# PI 19:0_20:3

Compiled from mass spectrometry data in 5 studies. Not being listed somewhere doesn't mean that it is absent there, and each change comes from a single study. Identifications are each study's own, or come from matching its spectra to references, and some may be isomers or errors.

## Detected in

- liver (Mus musculus) — 2 studies
- A549 cells (Homo sapiens) — 1 study
- A549 cells (Homo sapiens with Rickettsia parkeri) — 1 study
- MIA PaCa-2 cells (Homo sapiens) — 1 study
- adrenal gland (Mus musculus) — 1 study
- liver tumor (Mus musculus) — 1 study

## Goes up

- adrenal gland of 8-10 week old male C57BL/6J mice | Fads2 knockout vs wild type | 6.6× (n=3)